Homo sapiens Zinc finger protein 98 (ZNF98) [A6NK75]

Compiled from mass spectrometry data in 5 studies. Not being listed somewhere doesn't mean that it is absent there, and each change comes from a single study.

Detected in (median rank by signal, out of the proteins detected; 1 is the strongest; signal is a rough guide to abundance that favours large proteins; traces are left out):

- naive pluripotent stem cells  #2800 of 4300 (1 study)
- Ishikawa cells  #3500 of 6800 (1 study)
- iPSC-derived cardiomyocytes  #6200 of 11000 (1 study)
- D283 Med cells  #6100 of 9600 (1 study)

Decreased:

- cortical organoids (IDMA medium) vs undifferentiated iPSCs [10-week cortical organoids differentiated from human induced pluripotent stem cells vs human induced pluripotent stem cells (UCLiOO017-A-1 line)]: quantified only in iPSC (n=3)